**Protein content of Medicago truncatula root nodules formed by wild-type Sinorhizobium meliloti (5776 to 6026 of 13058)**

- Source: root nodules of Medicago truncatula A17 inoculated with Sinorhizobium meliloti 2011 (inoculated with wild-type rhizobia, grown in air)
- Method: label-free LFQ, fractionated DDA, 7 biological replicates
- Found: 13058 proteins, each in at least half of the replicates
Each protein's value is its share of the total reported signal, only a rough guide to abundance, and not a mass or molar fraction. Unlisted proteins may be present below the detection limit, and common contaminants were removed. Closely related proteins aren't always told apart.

- ID:35936241 Mandelate racemase/muconate lactonizing enzyme family protein from Sinorhizobium meliloti  24 ppm
- A0A072VNA2 Uncharacterized protein from Medicago truncatula  24 ppm
- 11412894 Plant UBX domain protein [G7LAI2] from Medicago truncatula  24 ppm
- 25484079 Phosphatidic acid phosphohydrolase [A0A072VW73] from Medicago truncatula  24 ppm
- G7IHV7 Electron transfer flavoprotein-ubiquinone oxidoreductase from Medicago truncatula  24 ppm
- pbp Putative penicillin-binding protein from Sinorhizobium meliloti  24 ppm, detected in 6 of 7
- ID:35968199 Putative ATP-binding ABC transporter from Sinorhizobium meliloti  24 ppm
- ID:35966966 Dihydroorotase from Sinorhizobium meliloti  24 ppm
- trmD putative tRNA guanine-N1-methyltransferase from Sinorhizobium meliloti  24 ppm
- 11436115 Putative K domain-containing protein [G7J415] from Medicago truncatula  24 ppm
- G7LA57 Armadillo/beta-catenin-like repeat protein from Medicago truncatula  24 ppm
- G7J0Q8 Cinnamoyl-CoA reductase-like protein from Medicago truncatula  24 ppm
- 25497517 Carboxypeptidase [A0A072TVX1] from Medicago truncatula  24 ppm
- A0A072UCD8 Methyl-CpG-binding domain protein from Medicago truncatula  24 ppm
- 11417783 Eukaryotic translation initiation factor 1A-like protein [G7IYF3] from Medicago truncatula  24 ppm
- 25489902 Glutathione S-transferase, amino-terminal domain protein [A0A072VC23] from Medicago truncatula  24 ppm
- G7K4W2 Putative DAZ-associated protein 1, RNA recognition motif 2 from Medicago truncatula  24 ppm
- B7FJQ2 Isoflavone reductase from Medicago truncatula  24 ppm
- A0A072TS59 Pantothenate kinase from Medicago truncatula  24 ppm
- 25490766 Putative RNA helicase [A0A072UXI0] from Medicago truncatula  24 ppm
- 25485685 LRR receptor-like kinase [A0A072VR32] from Medicago truncatula  24 ppm
- 25493413 ATP-dependent zinc metalloprotease FTSH protein [A0A072UQU8] from Medicago truncatula  24 ppm
- 25500213 LRR receptor-like kinase [A0A072TLE6] from Medicago truncatula  24 ppm
- 25484036 Phosphatidic acid phosphatase (PAP2) family protein [A0A072VKE3] from Medicago truncatula  24 ppm
- 11423984 Germin-like protein [G7L6V2] from Medicago truncatula  24 ppm, detected in 6 of 7
- ID:35965634 Putative AB hydrolase superfamily protein from Sinorhizobium meliloti  24 ppm
- A0A072UM23 Scavenger mRNA decapping enzyme carboxy-term-binding protein from Medicago truncatula  24 ppm
- ID:35967831 Putative sodium:alanine symporter family protein from Sinorhizobium meliloti  24 ppm
- 25495287 2-aminoethanethiol dioxygenase-like protein [A0A072U5P5] from Medicago truncatula  24 ppm
- gph1 putative phosphoglycolate phosphatase from Sinorhizobium meliloti  24 ppm
- G7IKA6 GDSL-like lipase/acylhydrolase from Medicago truncatula  24 ppm
- A2Q6E4 Protein phosphatase 2C-like from Medicago truncatula  24 ppm
- G7JC19 Urease from Medicago truncatula  24 ppm
- 25485929 D-erythro-sphingosine kinase/diacylglycerol kinase [A0A072V3V9] from Medicago truncatula  24 ppm
- ID:35918641 Putative transcription regulator from Sinorhizobium meliloti  24 ppm
- MTR_8g063790 Putative alpha,alpha-trehalose-phosphate synthase (UDP-forming), Trehalose-phosphatase [A0A072U2F7] from Medicago truncatula  24 ppm
- 11441289 Hexosyltransferase [G7IKA2] from Medicago truncatula  24 ppm
- glxC Putative glutamate synthase alpha subunit from Sinorhizobium meliloti  24 ppm
- MTR_7g081230 Cysteine protease [G7KTD2] from Medicago truncatula  24 ppm
- 25501744 Cytochrome P450 family 78 protein [A0A072TSV1] from Medicago truncatula  24 ppm
- 25483264 Drug resistance transporter-like ABC domain protein [A0A072VI14] from Medicago truncatula  24 ppm
- 25482934 Leaf and flower-like protein [A0A072VGU8] from Medicago truncatula  24 ppm
- 25487011 Nodule-specific Glycine Rich Peptide [A7KHI3] from Medicago truncatula  24 ppm
- 11413300 Putative tetratricopeptide-like helical domain-containing protein [G7J4D2] from Medicago truncatula  24 ppm
- 25500812 39S ribosomal protein L46 [A0A072TZ19] from Medicago truncatula  24 ppm
- G7JCY0 Nucleotide/sugar transporter family protein from Medicago truncatula  24 ppm, detected in 4 of 7
- NF-YC1 Nuclear transcription factor Y protein [B7FI76] from Medicago truncatula  24 ppm
- ID:35968367 hypothetical protein from Sinorhizobium meliloti  24 ppm
- 11407765 DNA helicase [G7JDY9] from Medicago truncatula  24 ppm
- mocD Hydrocarbon oxygenase,required for rhizopine catabolism from Sinorhizobium meliloti  24 ppm
- 11429166 Putative squalene/phytoene synthase [G7KG93] from Medicago truncatula  24 ppm
- 11406133 Glycosyltransferase [G7LH44] from Medicago truncatula  24 ppm
- 25487043 Glutathione S-transferase, amino-terminal domain protein [A0A072V9C0] from Medicago truncatula  24 ppm, detected in 5 of 7
- 25489422 Phosphoglycerate/bisphosphoglycerate mutase family protein [A0A072UYQ0] from Medicago truncatula  24 ppm
- 11420339 Endoglucanase [G7IVD9] from Medicago truncatula  24 ppm
- G7KFH1 CMP-sialic acid transporter, putative from Medicago truncatula  24 ppm
- G7L6S9 Putative P-loop containing nucleoside triphosphate hydrolase from Medicago truncatula  24 ppm
- G7JCF1 Putative PWI domain-containing protein from Medicago truncatula  24 ppm
- murI putative glutamate racemase from Sinorhizobium meliloti  24 ppm
- ID:35938002 hypothetical protein from Sinorhizobium meliloti  24 ppm
- 11415085 NAD(P)-binding rossmann-fold protein [G7KLR3] from Medicago truncatula  24 ppm
- MTR_2g069060 2OG-Fe(II) oxygenase family oxidoreductase [G7IH14] from Medicago truncatula  24 ppm, detected in 5 of 7
- A0A072VRJ1 Pre-mRNA-splicing factor syf2, putative from Medicago truncatula  24 ppm
- Q1SL04 Putative small GTPase superfamily, P-loop containing nucleoside triphosphate hydrolase from Medicago truncatula  24 ppm
- 25501902 LRR receptor-like kinase [A0A072TVB6] from Medicago truncatula  24 ppm
- G7I7V1 Erythroid differentiation-related factor 1, putative from Medicago truncatula  24 ppm
- ID:35938348 hypothetical protein from Sinorhizobium meliloti  24 ppm
- pgsA putative CDP-diacylglycerol--glycerol-3-phosphate 3-phosphatidyltransferase transmembrane protein from Sinorhizobium meliloti  24 ppm, detected in 4 of 7
- 11445266 Putative ribosome recycling factor [G7LGV8] from Medicago truncatula  24 ppm
- ID:35968917 hypothetical protein from Sinorhizobium meliloti  24 ppm
- 11446076 Putative small GTPase superfamily, P-loop containing nucleoside triphosphate hydrolase [G7IFI5] from Medicago truncatula  24 ppm
- A0A072UM37 SWI/SNF complex subunit SWI3D from Medicago truncatula  24 ppm
- hpaG Putative bifunctional enzyme 2-hydroxyhepta-2,4-diene-1,7-dioatesomerase 5-carboxymethyl-2-oxo-hex-3-ene-1,7-dioatedecarboxylase from Sinorhizobium meliloti  24 ppm
- 25496065 Chromosome condensation regulator RCC1 repeat protein [A0A072U9R1] from Medicago truncatula  24 ppm
- 11411058 Lethal leaf-spot protein, putative [G7JM88] from Medicago truncatula  24 ppm
- 11422202 Putative transcription factor MYB/SANT family [G7J4Z5] from Medicago truncatula  24 ppm
- HPD 4-hydroxyphenylpyruvate dioxygenase [Q56H33] from Medicago truncatula  24 ppm
- Q2HVG0 Mitochondrial pyruvate carrier from Medicago truncatula  24 ppm
- ID:35936407 putative UDP-glucose/GDP-mannose dehydrogenase from Sinorhizobium meliloti  24 ppm
- 25485003 Phosphatidylinositol-4-phosphate 5-kinase family protein [A0A072VNJ2] from Medicago truncatula  24 ppm
- ID:35966073 hypothetical protein from Sinorhizobium meliloti  24 ppm
- 25499226 Poly [ADP-ribose] polymerase [A0A072U2F3] from Medicago truncatula  24 ppm
- thiE2 putative thiamine-phosphate pyrophosphorylase from Sinorhizobium meliloti  24 ppm
- 25500178 DNA-repair protein Xrcc1 N-terminal domain-containing protein [A0A072TMD5] from Medicago truncatula  24 ppm
- ID:35934556 Hypothetical protein from Sinorhizobium meliloti  24 ppm
- lolC Putative lipoprotein-releasing system transmembrane protein from Sinorhizobium meliloti  24 ppm
- 11441585 Putative G patch domain-containing protein [G7JT16] from Medicago truncatula  24 ppm
- ID:35969069 Inosine-uridine preferring nucleoside hydrolase family protein from Sinorhizobium meliloti  24 ppm
- 25488143 Uncharacterized protein [A0A072VGI4] from Medicago truncatula  24 ppm
- 11420567 Putative NEMP family protein [G7K2G6] from Medicago truncatula  24 ppm
- 11431439 2,3-diketo-5-methylthio-1-phosphopentane phosphatase [B7FI56] from Medicago truncatula  24 ppm
- 11416488 AT-hook motif nuclear-localized protein [G7JGG2] from Medicago truncatula  24 ppm
- 25483938 Ankyrin domain protein [I3SCJ7] from Medicago truncatula  24 ppm
- ID:35965424 ABC transporter,ATP-binding protein from Sinorhizobium meliloti  24 ppm
- 11444205 Chromatin remodeling factor, putative [G7K2A2] from Medicago truncatula  24 ppm
- 25497414 60S ribosomal protein L2, related protein [A0A072TWF8] from Medicago truncatula  24 ppm
- MTR_4g120030 Putative UDP-glucuronate decarboxylase [G7JLI8] from Medicago truncatula  24 ppm, detected in 5 of 7
- 11430810 CDPK-related kinase [G7J881] from Medicago truncatula  24 ppm
- 11431442 Modifier of rudimentary (Mod(R)) protein [G7L4Y9] from Medicago truncatula  24 ppm
- tpiA Triosephosphate isomerase from Sinorhizobium meliloti  24 ppm
- G7K5F4 Carbon catabolite repressor-like protein from Medicago truncatula  24 ppm
- 11433363 LysM-domain receptor-like kinase [G7K7K0] from Medicago truncatula  24 ppm
- ID:35917730 Ring-hydroxylating dioxygenase,likely required for utilization of stachydrine from Sinorhizobium meliloti  24 ppm
- 25485028 Polyadenylate-binding protein [A0A072VQC3] from Medicago truncatula  24 ppm
- ID:35965979 hypothetical protein from Sinorhizobium meliloti  24 ppm
- ID:35967874 Putative aminotransferase from Sinorhizobium meliloti  24 ppm
- MTR_3g014290 Aspartic proteinase nepenthesin-like protein [G7J0H7] from Medicago truncatula  24 ppm, detected in 6 of 7
- A0A072TSN0 Epoxide hydrolase from Medicago truncatula  24 ppm
- ID:35965927 Helicase-DNA-binding protein from Sinorhizobium meliloti  24 ppm
- purN putative phosphoribosylglycinamide formyltransferase gart protein from Sinorhizobium meliloti  24 ppm
- 25495903 Fructose-2,6-bisphosphatase [A0A072U7A3] from Medicago truncatula  24 ppm
- ID:35969018 Putative 2-hydroxyacid dehydrogenase from Sinorhizobium meliloti  24 ppm
- ID:35937660 Putative methyl-transferase,S-Adenosyl-L-methionine (SAM)-MTase from Sinorhizobium meliloti  24 ppm
- ID:35965718 Putative sugar epimerase family protein from Sinorhizobium meliloti  24 ppm
- 25483419 1-acyl-sn-glycerol-3-phosphate acyltransferase-like protein [A0A072VIE8] from Medicago truncatula  24 ppm
- MTR_5g089510 Telomerase activating protein Est1 [G7K338] from Medicago truncatula  24 ppm
- 11436150 CASP-like protein [G7L9L3] from Medicago truncatula  24 ppm
- 11424195 Thiamine-phosphate pyrophosphorylase [G7INQ6] from Medicago truncatula  24 ppm
- phnN Guanylate kinase,regulates hmgA from Sinorhizobium meliloti  24 ppm
- rhlE2 Putative ATP-dependent RNA helicase from Sinorhizobium meliloti  24 ppm
- A0A072VE12 Calcineurin-like metallo-phosphoesterase superfamily protein from Medicago truncatula  24 ppm
- 25496306 Receptor-like serine/threonine-protein kinase [A0A072U8G7] from Medicago truncatula  24 ppm
- ID:35919915 hypothetical protein from Sinorhizobium meliloti  24 ppm
- hpcH 2,4-dihydroxyhept-2-ene-1,7-dioic acid aldolase from Sinorhizobium meliloti  24 ppm
- 25482426 Transmembrane protein, putative [A0A072VEN6] from Medicago truncatula  24 ppm, detected in 6 of 7
- 11421556 Putative hexosyltransferase [G7L595] from Medicago truncatula  24 ppm
- 25490239 Papain family cysteine protease [A0A072V2E9] from Medicago truncatula  24 ppm
- G7KRJ6 Carboxypeptidase from Medicago truncatula  24 ppm
- 11445302 L-type lectin-domain receptor kinase IX.1 [G7LIH1] from Medicago truncatula  24 ppm
- 11420916 Cysteine proteinase inhibitor [G7KCS3] from Medicago truncatula  24 ppm, detected in 6 of 7
- 11436494 Arginine N-methyltransferase [G7KJ80] from Medicago truncatula  24 ppm
- MTR_8g043980 Serrate RNA effector molecule-like protein [G7L6Z3] from Medicago truncatula  23 ppm
- G7JAH8 Adenine phosphoribosyltransferase-like protein from Medicago truncatula  23 ppm
- G7IPP5 Dihydroflavonol-4-reductase-like protein from Medicago truncatula  23 ppm
- 11444051 Putative P-loop containing nucleoside triphosphate hydrolase [G7JES9] from Medicago truncatula  23 ppm
- 11441423 Uncharacterized protein [G7JL88] from Medicago truncatula  23 ppm
- 11434831 Plastid developmental protein DAG [G7IK38] from Medicago truncatula  23 ppm
- 11424542 Polyketide cyclase/dehydrase and lipid transporter [G7J6E0] from Medicago truncatula  23 ppm
- 11438317 CASP-like protein [G7KXV1] from Medicago truncatula  23 ppm
- 11426255 Glycoside hydrolase family 3 protein [G7KF67] from Medicago truncatula  23 ppm
- ID:35967283 hypothetical protein from Sinorhizobium meliloti  23 ppm
- ID:35935863 ABC transporter,ATP-binding and permease components from Sinorhizobium meliloti  23 ppm
- A0A072VPP5 Aldo/keto reductase family oxidoreductase from Medicago truncatula  23 ppm
- ID:35917525 decarboxylase (lysine,ornithine,arginine) from Sinorhizobium meliloti  23 ppm
- 11432061 Eukaryotic aspartyl protease family protein [G7JY07] from Medicago truncatula  23 ppm
- ID:35917714 Transcriptional regulator,MucR family from Sinorhizobium meliloti  23 ppm
- 25497999 Amino-terminal glutamine amidohydrolase [A0A072TZA5] from Medicago truncatula  23 ppm
- 11416659 Putative RNA polymerase II, Rpb4 [I3SZT6] from Medicago truncatula  23 ppm
- 25494107 Tyrosine--tRNA ligase [A0A072V2K0] from Medicago truncatula  23 ppm
- 11427220 Putative ribonuclease Z [G7IUN1] from Medicago truncatula  23 ppm
- pncA putative pyrazinamidase/nicotinamidase from Sinorhizobium meliloti  23 ppm
- 25500227 Putative septin and tuftelin interacting protein [A0A072TWY2] from Medicago truncatula  23 ppm
- 25485215 Imidazoleglycerol-phosphate dehydratase [A0A072VQG6] from Medicago truncatula  23 ppm
- 11406731 Uncharacterized protein [G7LEU5] from Medicago truncatula  23 ppm
- 11444907 CDP-diacylglycerol--inositol 3-phosphatidyltransferase [G7JMC6] from Medicago truncatula  23 ppm
- 11430919 Carboxypeptidase [G7KEM3] from Medicago truncatula  23 ppm
- A0A072UJJ1 MAR-binding filament-like protein, putative from Medicago truncatula  23 ppm
- 11405426 60S ribosomal protein L6 [G7K669] from Medicago truncatula  23 ppm
- ID:35936395 Putative glycosyltransferase from Sinorhizobium meliloti  23 ppm
- 25501784 Tic22 family protein [A0A072TUW1] from Medicago truncatula  23 ppm
- MTR_5g045310 Protein SPIRAL1-like 1 [I3SHJ0] from Medicago truncatula  23 ppm
- 11405168 Carboxy-terminal-binding protein AN [G7L6N7] from Medicago truncatula  23 ppm
- 25499094 Short-chain dehydrogenase/reductase [I3SQZ5] from Medicago truncatula  23 ppm
- 11419020 50S ribosomal protein L25, putative [G7LGD1] from Medicago truncatula  23 ppm
- 11417417 Putative transferase [G7J6T4] from Medicago truncatula  23 ppm
- 11421614 Late embryogenesis abundant protein [G7IK66] from Medicago truncatula  23 ppm
- A0A072UN81 Superkiller-like protein from Medicago truncatula  23 ppm
- ID:35966987 Putative outer membrane protein from Sinorhizobium meliloti  23 ppm
- 11426989 BTB/POZ domain plant protein [Q2HUH9] from Medicago truncatula  23 ppm
- ID:35965681 putative signal peptide protein from Sinorhizobium meliloti  23 ppm
- A0A072TKY1 Vacuolar iron transporter-like protein from Medicago truncatula  23 ppm
- MTR_1g063120 4-coumarate:CoA ligase-like protein [A0A072VL68] from Medicago truncatula  23 ppm
- ID:35967133 hypothetical protein from Sinorhizobium meliloti  23 ppm
- 25489557 30S ribosomal protein S9P [A0A072UZ40] from Medicago truncatula  23 ppm
- ID:35965579 putative sensor histidine kinase from Sinorhizobium meliloti  23 ppm
- G7IM96 Putative coactivator CBP, KIX domain-containing protein from Medicago truncatula  23 ppm
- ID:35967668 putative transmembrane protein from Sinorhizobium meliloti  23 ppm
- A0A072UEY4 Putative serine endopeptidase from Medicago truncatula  23 ppm
- ctaA Putative heme A synthase from Sinorhizobium meliloti  23 ppm
- ID:35968429 hypothetical protein from Sinorhizobium meliloti  23 ppm
- 11438901 Cold-acclimation specific protein 15 [B1NY79] from Medicago truncatula  23 ppm
- ID:35937450 hypothetical protein from Sinorhizobium meliloti  23 ppm
- 11421459 Putative DNA repair protein Rad52/59/22 [G7JRC9] from Medicago truncatula  23 ppm
- A0A072UQ33 Filament-like plant protein from Medicago truncatula  23 ppm
- A0A072TMC2 Membrane fusion protein Use1 from Medicago truncatula  23 ppm
- MTR_5g025310 Phosphoribosylamine-glycine ligase [G7K3Z1] from Medicago truncatula  23 ppm
- 25493338 Cyclin-dependent kinase [G8A1D5] from Medicago truncatula  23 ppm
- G7J3M0 Iron-sulfur cluster scaffold protein NFU4 from Medicago truncatula  23 ppm
- 25487570 Anthocyanin 5-aromatic acyltransferase [A0A072VAG9] from Medicago truncatula  23 ppm
- 11419719 L-ascorbate peroxidase [G7JXJ2] from Medicago truncatula  23 ppm
- 11413285 60 kDa inner membrane protein [G7J2L0] from Medicago truncatula  23 ppm
- MTR_6g033165 Potassium transporter [A0A072U8C1] from Medicago truncatula  23 ppm
- 11420754 Tyrosine phosphatase [G7K7F8] from Medicago truncatula  23 ppm
- 25484545 Cwf18 pre-mRNA splicing factor [A0A072VM63] from Medicago truncatula  23 ppm
- G7J6H5 ARID/bright DNA-binding domain protein from Medicago truncatula  23 ppm
- MTR_4g014250 BRCA1-A complex subunit abraxas-like protein, putative [G7JKM8] from Medicago truncatula  23 ppm
- 25491489 Ammonium transporter [A0A072UHP1] from Medicago truncatula  23 ppm, detected in 4 of 7
- 11406538 Peroxidase [G7KFK3] from Medicago truncatula  23 ppm
- 25483935 Phosphatidylinositol 4-phosphate 5-kinase [A0A072VJC1] from Medicago truncatula  23 ppm
- 11444654 Glycerol-3-phosphate dehydrogenase [G7JUR3] from Medicago truncatula  23 ppm
- glxD Putative glutamate synthase,central-C domain protein from Sinorhizobium meliloti  23 ppm
- 25494236 CwfJ family protein/zinc finger (CCCH-type) family protein [A0A072UT51] from Medicago truncatula  23 ppm
- moeA putative molybdopterin biosynthesis protein from Sinorhizobium meliloti  23 ppm
- 25484991 Putative CCA tRNA nucleotidyltransferase [A0A072VPJ5] from Medicago truncatula  23 ppm
- MTR_3g101630 Inner membrane import protein Tic22, putative [G7J6C8] from Medicago truncatula  23 ppm
- ID:35967754 Amino acid transport system permease from Sinorhizobium meliloti  23 ppm
- MTR_8g012795 Defensin-like protein [A0A072TL50] from Medicago truncatula  23 ppm
- MTR_1g099280 ABC transporter-like family-protein [A0A072VNR4] from Medicago truncatula  23 ppm
- A0A072TSS7 Phototropic-responsive NPH3 family protein from Medicago truncatula  23 ppm
- rnc putative ribonuclease III from Sinorhizobium meliloti  23 ppm
- 11437781 DNA-directed RNA polymerase [G7KSV3] from Medicago truncatula  23 ppm
- ID:35967091 hypothetical protein from Sinorhizobium meliloti  23 ppm
- ID:35935112 Hypothetical protein transmembrane from Sinorhizobium meliloti  23 ppm
- 11409870 Putative transcription factor WD40-like family [G7K578] from Medicago truncatula  23 ppm
- 25493523 Acetamidase/formamidase, putative [B7FKV4] from Medicago truncatula  23 ppm
- 11415712 Exocyst subunit Exo70 family protein [G7JZR5] from Medicago truncatula  23 ppm
- G7J360 Lysine ketoglutarate reductase trans-splicing protein from Medicago truncatula  23 ppm
- ID:35937436 Putative protein required for attachment to host cells from Sinorhizobium meliloti  23 ppm
- 11415129 TIME FOR coffee-like protein, putative [G7ID76] from Medicago truncatula  23 ppm
- 11444095 Pectinesterase [G7JS30] from Medicago truncatula  23 ppm
- iolE Putative myo-inositol catabolism protein from Sinorhizobium meliloti  23 ppm
- atpB putative ATP synthase A chain transmembrane protein from Sinorhizobium meliloti  23 ppm
- 25491722 Peroxidase [A0A072UIE4] from Medicago truncatula  23 ppm
- G7LBK0 Enoyl-CoA hydratase/isomerase from Medicago truncatula  23 ppm
- 11405596 Phosphoribosylaminoimidazole carboxylase [G7I6U8] from Medicago truncatula  23 ppm
- G7LJ57 Cytochrome P450 family 72 protein from Medicago truncatula  23 ppm
- 11420001 FAD-binding berberine family protein [G7IMM5] from Medicago truncatula  23 ppm
- ID:35920230 Hypothetical protein from Sinorhizobium meliloti  23 ppm
- A0A072UGX7 Nuclear matrix constituent-like protein, putative from Medicago truncatula  23 ppm
- amn putative AMP nucleosidase from Sinorhizobium meliloti  23 ppm
- ID:35965825 hypothetical protein from Sinorhizobium meliloti  23 ppm
- A0A072UMW5 Proteasome assembly chaperone 2 from Medicago truncatula  23 ppm
- 25497231 Putative transcription factor C3H family [A0A072U9U5] from Medicago truncatula  23 ppm
- cobK putative precorrin-6X reductase from Sinorhizobium meliloti  23 ppm
- metC putative cystathionine beta-lyase from Sinorhizobium meliloti  23 ppm
- 25493040 Mg-protoporphyrin IX chelatase [A0A072UYL1] from Medicago truncatula  23 ppm
- 25490298 DUF760 family protein [A0A072V4M6] from Medicago truncatula  23 ppm
- A0A072U2B7 Transducin/WD40 repeat protein from Medicago truncatula  23 ppm
- 11438652 Glucan endo-1,3-beta-glucosidase-like protein [G7JG52] from Medicago truncatula  23 ppm
- MTR_7g107240 Carbon catabolite repressor-like protein [A0A072U5A7] from Medicago truncatula  23 ppm
- 11406283 Rab proteins geranylgeranyltransferase component [G7K177] from Medicago truncatula  23 ppm
- 11435864 Cytochrome P450 family protein [G7L1C9] from Medicago truncatula  23 ppm
- 25489512 Putative peptidase C78, ubiquitin modifier-specific peptidase 1/ 2 [A0A072V9Y8] from Medicago truncatula  23 ppm
- pgl 6-phosphogluconolactonase from Sinorhizobium meliloti  23 ppm
- 25490721 NOL1/NOP2/sun family RNA methylase, putative [A0A072V7D7] from Medicago truncatula  23 ppm
- 25488331 Nodulin-like/MFS transporter [A0A072V983] from Medicago truncatula  23 ppm, detected in 6 of 7
- 25481929 Octicosapeptide/phox/Bem1p domain protein [A0A072VDJ0] from Medicago truncatula  23 ppm
- HISN3 1-(5-phosphoribosyl)-5-[(5-phosphoribosylamino)methylideneamino] imidazole-4-carboxamide isomerase HISN3, chloroplastic [G7IFI7] from Medicago truncatula  23 ppm
- G7JUB3 OSBP(Oxysterol-binding protein)-related protein 4C from Medicago truncatula  23 ppm
- 25486288 Haloacid dehalogenase-like hydrolase [A0A072V5X9] from Medicago truncatula  23 ppm
- folC putative FolC bifunctional protein includes: folylpolyglutamate synthase and dihydrofolate synthase from Sinorhizobium meliloti  23 ppm